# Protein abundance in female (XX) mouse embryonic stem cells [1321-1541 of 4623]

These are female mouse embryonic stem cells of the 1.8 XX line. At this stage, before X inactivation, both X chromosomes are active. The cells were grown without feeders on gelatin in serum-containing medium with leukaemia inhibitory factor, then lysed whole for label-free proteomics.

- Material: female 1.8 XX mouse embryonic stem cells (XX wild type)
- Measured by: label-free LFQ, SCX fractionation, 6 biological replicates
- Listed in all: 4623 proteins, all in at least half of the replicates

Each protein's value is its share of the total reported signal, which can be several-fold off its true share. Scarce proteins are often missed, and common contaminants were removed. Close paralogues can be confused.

Ubxn1 (UBX domain-containing protein 1): 74 ppm; Nol11 (Nucleolar protein 11): 74 ppm; Atp5mk (ATP synthase F(0) complex subunit k, mitochondrial): 74 ppm; Luc7l2 (Putative RNA-binding protein Luc7-like 2): 74 ppm; Rab9a (Ras-related protein Rab-9A): 74 ppm; Pgm1 (Phosphoglucomutase-1): 74 ppm; Kifc5b (Kinesin-like protein): 74 ppm; Itpa (Inosine triphosphate pyrophosphatase): 73 ppm; Ppp4r2 (Serine/threonine-protein phosphatase 4 regulatory subunit 2): 73 ppm; Kdm5b (Lysine-specific demethylase 5B): 73 ppm; Eefsec (Selenocysteine-specific elongation factor): 73 ppm; Clic1 (Chloride intracellular channel protein 1): 73 ppm.
Nudcd1 (NudC domain-containing protein 1): 72 ppm; Sparc (SPARC): 72 ppm; Sltm (SAFB-like transcription modulator): 72 ppm; Mix23 (Protein MIX23): 72 ppm; Crip2 (Cysteine-rich protein 2): 72 ppm; Poldip3 (Polymerase delta-interacting protein 3): 72 ppm; Lsg1 (Large subunit GTPase 1 homolog): 72 ppm; Fxr2 (RNA-binding protein FXR2): 72 ppm; Adnp (Activity-dependent neuroprotector homeobox protein): 72 ppm; Grcc10 (Protein C10): 72 ppm; Nup37 (Nucleoporin Nup37): 72 ppm; Pop1 (Processing of 1, ribonuclease P/MRP family, (S. cerevisiae)): 72 ppm.
Ppp6r3 (Serine/threonine-protein phosphatase 6 regulatory subunit 3): 72 ppm; Gatad2a (Transcriptional repressor p66 alpha): 72 ppm; Polr2e (DNA-directed RNA polymerases I, II, and III subunit RPABC1): 72 ppm; Chchd4 (Mitochondrial intermembrane space import and assembly protein 40): 71 ppm; Brd2 (Bromodomain-containing protein 2): 71 ppm; Ubqln2 (Ubiquilin-2): 71 ppm; Vps29 (Vacuolar protein sorting-associated protein 29): 71 ppm; Fam136a (Protein FAM136A): 71 ppm; Exosc7 (Exosome complex exonuclease RRP42): 71 ppm; Eif2b1 (Translation initiation factor eIF2B subunit alpha): 71 ppm; Trip13 (Pachytene checkpoint protein 2 homolog): 71 ppm; Dhx30 (ATP-dependent RNA helicase DHX30): 71 ppm.
Cox5b (Cytochrome c oxidase subunit 5B, mitochondrial): 71 ppm; Hebp1 (Heme-binding protein 1): 71 ppm; Igf2r (Cation-independent mannose-6-phosphate receptor): 71 ppm; Ppie (Peptidyl-prolyl cis-trans isomerase E): 70 ppm; Prdx3 (Thioredoxin-dependent peroxide reductase, mitochondrial): 70 ppm; Znf706 (Zinc finger protein 706): 70 ppm; Nln (Neurolysin, mitochondrial): 70 ppm; Bud31 (Protein BUD31 homolog): 70 ppm; Nup54 (Nuclear pore complex protein Nup54): 70 ppm; Ythdf1 (YTH domain-containing family protein 1): 70 ppm; Zfr (Zinc finger RNA-binding protein): 70 ppm; Atp6v1e1 (V-type proton ATPase subunit E 1): 70 ppm.
Txlna (Alpha-taxilin): 70 ppm; Rfc1 (Replication factor C subunit 1): 70 ppm; Senp3 (Sentrin-specific protease 3): 70 ppm; Ctnnbl1 (Beta-catenin-like protein 1): 69 ppm; Mcmbp (Mini-chromosome maintenance complex-binding protein): 69 ppm; Trim25 (E3 ubiquitin/ISG15 ligase TRIM25): 69 ppm; Tomm20 (Mitochondrial import receptor subunit TOM20 homolog): 69 ppm; Eif2d (Eukaryotic translation initiation factor 2D): 69 ppm; Srpra (Signal recognition particle receptor subunit alpha): 69 ppm; Tbca (Tubulin-specific chaperone A): 69 ppm; Usp15 (Ubiquitin carboxyl-terminal hydrolase 15): 69 ppm; Dnajb6 (DnaJ homolog subfamily B member 6): 69 ppm.
Suz12 (Polycomb protein Suz12): 69 ppm; Csrp2 (Cysteine and glycine-rich protein 2): 68 ppm; Tpm3 (Tropomyosin alpha-3 chain): 68 ppm; Prrc2b (Protein PRRC2B): 68 ppm; Rpf2 (Ribosome production factor 2 homolog): 68 ppm; Prpf31 (U4/U6 small nuclear ribonucleoprotein Prp31): 68 ppm; Adk (Adenosine kinase): 68 ppm; Copz1 (Coatomer subunit zeta-1): 68 ppm; Txlng (Gamma-taxilin): 68 ppm; Polr1d (DNA-directed RNA polymerases I and III subunit RPAC2): 68 ppm; Trnt1 (CCA tRNA nucleotidyltransferase 1, mitochondrial): 68 ppm; Tle3 (Transducin-like enhancer protein 3): 68 ppm.
Zw10 (Centromere/kinetochore protein zw10 homolog): 68 ppm; Arpp19 (cAMP-regulated phosphoprotein 19): 68 ppm; Gstm2/Gstm7 (Glutathione S-transferase Mu 2): 68 ppm; Ddx56 (Probable ATP-dependent RNA helicase DDX56): 67 ppm; Snrpb2 (U2 small nuclear ribonucleoprotein B''): 67 ppm; Lgals1 (Galectin-1): 67 ppm; Rbpms2 (RNA-binding protein with multiple splicing 2): 67 ppm; Tjp1 (Tight junction protein 1): 67 ppm; Tpm4 (Tropomyosin alpha-4 chain): 67 ppm; Eps15l1 (Epidermal growth factor receptor substrate 15-like 1): 67 ppm; Atp6v1h (V-type proton ATPase subunit H): 67 ppm; Gtse1 (G2 and S phase-expressed protein 1): 67 ppm.
Sec24c (SEC24 homolog C, COPII coat complex component): 66 ppm; Ifitm3 (Interferon-induced transmembrane protein 3): 66 ppm; Gemin4 (Gem (Nuclear organelle) associated protein 4): 66 ppm; Mtx2 (Metaxin-2): 66 ppm; Pgm2 (Phosphopentomutase): 66 ppm; Utp3 (Something about silencing protein 10): 66 ppm; Wdr46 (WD repeat-containing protein 46): 66 ppm; Eef1e1 (Eukaryotic translation elongation factor 1 epsilon-1): 66 ppm; Carm1 (Histone-arginine methyltransferase CARM1): 66 ppm; Tst (Thiosulfate sulfurtransferase): 66 ppm; Srsf10 (Serine/arginine-rich splicing factor 10): 66 ppm; Map4k4 (Mitogen-activated protein kinase kinase kinase kinase 4): 66 ppm.
Uba3 (NEDD8-activating enzyme E1 catalytic subunit): 66 ppm; Ddx23 (Probable ATP-dependent RNA helicase DDX23): 65 ppm; Crnkl1 (Crooked neck-like protein 1): 65 ppm; Gnl2 (Nucleolar GTP-binding protein 2): 65 ppm; Clpp (ATP-dependent Clp protease proteolytic subunit, mitochondrial): 65 ppm; Elp3 (Elongator complex protein 3): 65 ppm; Faf1 (FAS-associated factor 1): 64 ppm; Zc3hav1 (Zinc finger CCCH-type antiviral protein 1): 64 ppm; Ssr1 (Translocon-associated protein subunit alpha): 64 ppm; Lig3 (DNA ligase 3): 64 ppm; Col18a1 (Collagen alpha-1(XVIII) chain): 64 ppm; Phf6 (PHD finger protein 6): 64 ppm.
Eif2b2 (Translation initiation factor eIF2B subunit beta): 64 ppm; Dnajb1 (DnaJ homolog subfamily B member 1): 64 ppm; Arhgap1 (Rho GTPase-activating protein 1): 64 ppm; Rwdd1 (RWD domain-containing protein 1): 64 ppm; Cpsf2 (Cleavage and polyadenylation specificity factor subunit 2): 64 ppm; Scpep1 (Retinoid-inducible serine carboxypeptidase): 64 ppm; Skic8 (Superkiller complex protein 8): 64 ppm; Idh3g (Isocitrate dehydrogenase [NAD] subunit gamma 1, mitochondrial): 63 ppm; Ufm1 (Ubiquitin-fold modifier 1): 63 ppm; Gpd1l (Glycerol-3-phosphate dehydrogenase 1-like protein): 63 ppm; Bsg (Basigin): 63 ppm; Erlin2 (Erlin-2): 63 ppm.
Ptpn6 (Tyrosine-protein phosphatase non-receptor type 6): 63 ppm; Pdcl3 (Phosducin-like protein 3): 63 ppm; Ppwd1 (Peptidylprolyl isomerase domain and WD repeat-containing protein 1): 63 ppm; Hpf1 (Histone PARylation factor 1): 63 ppm; Mesd (LRP chaperone MESD): 63 ppm; Smndc1 (Survival of motor neuron-related-splicing factor 30): 62 ppm; Adissp (Adipose-secreted signaling protein): 62 ppm; Cd2ap (CD2-associated protein): 62 ppm; Znf281 (Zinc finger protein 281): 62 ppm; Vasp (Vasodilator-stimulated phosphoprotein): 62 ppm; Chmp4b (Charged multivesicular body protein 4b): 62 ppm; Sms (Spermine synthase): 62 ppm.
Cmpk1 (UMP-CMP kinase): 62 ppm; Dnttip2 (Deoxynucleotidyltransferase terminal-interacting protein 2): 62 ppm; Taf15 (TAF15 RNA polymerase II, TATA box binding protein (TBP)-associated factor): 62 ppm; Cops8 (COP9 signalosome complex subunit 8): 62 ppm; Thumpd3 (tRNA (guanine(6)-N(2))-methyltransferase THUMP3): 62 ppm; Rprd1b (Regulation of nuclear pre-mRNA domain-containing protein 1B): 62 ppm; Vps4b (Vacuolar protein sorting-associated protein 4B): 62 ppm; Gigyf2 (GRB10-interacting GYF protein 2): 62 ppm; Agfg1 (Arf-GAP domain and FG repeat-containing protein 1): 62 ppm; Rbm26 (RNA-binding protein 26): 62 ppm; Dimt1 (Dimethyladenosine transferase): 62 ppm; Pdcd10 (Programmed cell death protein 10): 62 ppm.
Pfdn4 (Prefoldin subunit 4): 62 ppm; Fip1l1 (Pre-mRNA 3'-end-processing factor FIP1): 61 ppm; Oxct1 (Succinyl-CoA:3-ketoacid coenzyme A transferase 1, mitochondrial): 61 ppm; Atp6v1c1 (V-type proton ATPase subunit C 1): 61 ppm; Mpi (Mannose-6-phosphate isomerase): 61 ppm; Irf2bpl (Probable E3 ubiquitin-protein ligase IRF2BPL): 61 ppm; Spag7 (Sperm-associated antigen 7): 61 ppm; Ddx51 (ATP-dependent RNA helicase DDX51): 61 ppm; Cdc73 (Parafibromin): 61 ppm; Ctdp1 (RNA polymerase II subunit A C-terminal domain phosphatase): 61 ppm; Gnpnat1 (Glucosamine 6-phosphate N-acetyltransferase): 61 ppm; Lmna (Prelamin-A/C): 61 ppm.
Nup35 (Nucleoporin NUP35): 61 ppm; Ndufv2 (NADH dehydrogenase [ubiquinone] flavoprotein 2, mitochondrial): 60 ppm; Gtf2e1 (General transcription factor IIE subunit 1): 60 ppm; Anxa7 (Annexin A7): 60 ppm; Impa2 (Inositol monophosphatase 2): 60 ppm; Nol10 (Nucleolar protein 10): 60 ppm; Gpc4 (Glypican-4): 60 ppm; Cul3 (Cullin-3): 60 ppm; Uqcrh (Cytochrome b-c1 complex subunit 6, mitochondrial): 60 ppm; Dnajc9 (DnaJ homolog subfamily C member 9): 60 ppm; Nop16 (Nucleolar protein 16): 60 ppm; Sec23b (Protein transport protein Sec23B): 60 ppm.
Fermt2 (Fermitin family homolog 2): 60 ppm; Ap3d1 (AP-3 complex subunit delta-1): 60 ppm; Rnf17 (RING finger protein 17): 59 ppm; Snrnp40 (U5 small nuclear ribonucleoprotein 40 kDa protein): 59 ppm; Nob1 (RNA-binding protein NOB1): 59 ppm; Rpp30 (Ribonuclease P protein subunit p30): 59 ppm; Sgpl1 (Sphingosine-1-phosphate lyase 1): 59 ppm; Vapb (Vesicle-associated membrane protein-associated protein B): 59 ppm; Kpna1 (Importin subunit alpha-5): 59 ppm; Scp2 (Sterol carrier protein 2): 59 ppm; Arf4 (ADP-ribosylation factor 4): 59 ppm; Hnrnph2 (Heterogeneous nuclear ribonucleoprotein H2): 59 ppm.
Paf1 (RNA polymerase II-associated factor 1 homolog): 59 ppm; Ewsr1 (RNA-binding protein EWS): 59 ppm; Dctn1 (Dynactin subunit 1): 59 ppm; Ptpa (Serine/threonine-protein phosphatase 2A activator): 59 ppm; Bcap31 (B-cell receptor-associated protein 31): 59 ppm; Gpt2 (Alanine aminotransferase 2): 58 ppm; Rad21 (Double-strand-break repair protein rad21 homolog): 58 ppm; Bola2 (BolA-like protein 2): 58 ppm; Polr1b (DNA-directed RNA polymerase I subunit RPA2): 58 ppm; Pqbp1 (Polyglutamine-binding protein 1): 58 ppm; Prim2 (DNA primase large subunit): 58 ppm; Nmral1 (NmrA-like family domain-containing protein 1): 58 ppm.
Ltn1 (E3 ubiquitin-protein ligase listerin): 58 ppm; Sar1a (Small COPII coat GTPase SAR1A): 58 ppm; Pc (Pyruvate carboxylase, mitochondrial): 58 ppm; Lsm3 (U6 snRNA-associated Sm-like protein LSm3): 58 ppm; Smap (Small acidic protein): 58 ppm; Npc2 (NPC intracellular cholesterol transporter 2): 58 ppm; Necap1 (Adaptin ear-binding coat-associated protein 1): 58 ppm; Smchd1 (Structural maintenance of chromosomes flexible hinge domain-containing protein 1): 57 ppm; Adrm1 (Proteasomal ubiquitin receptor ADRM1): 57 ppm; Tbl1x (F-box-like/WD repeat-containing protein TBL1X): 57 ppm; Ubr7 (Putative E3 ubiquitin-protein ligase UBR7): 57 ppm; Exosc3 (Exosome complex component RRP40): 57 ppm.
Gatad2b (Transcriptional repressor p66-beta): 57 ppm; Znf462 (Zinc finger protein 462): 57 ppm; Sf3b6 (Splicing factor 3B subunit 6): 57 ppm; Arl8a (ADP-ribosylation factor-like protein 8A): 56 ppm; Nmt2 (Glycylpeptide N-tetradecanoyltransferase 2): 56 ppm; Itpk1 (Inositol-tetrakisphosphate 1-kinase): 56 ppm; Crmp1 (Dihydropyrimidinase-related protein 1): 56 ppm; Morf4l1 (Mortality factor 4-like protein 1): 56 ppm; Htatsf1 (17S U2 SnRNP complex component HTATSF1): 56 ppm; Wdr74 (WD repeat-containing protein 74): 56 ppm; Cox6b1 (Cytochrome c oxidase subunit 6B1): 56 ppm; Gga2 (ADP-ribosylation factor-binding protein GGA2): 56 ppm.
Rab5c (Ras-related protein Rab-5C): 56 ppm; Smarce1 (SWI/SNF-related matrix-associated actin-dependent regulator of chromatin subfamily E member 1): 56 ppm; Cttn (Src substrate cortactin): 56 ppm; Uqcrfs1 (Cytochrome b-c1 complex subunit Rieske, mitochondrial): 56 ppm; Ttc1 (Tetratricopeptide repeat protein 1): 56 ppm.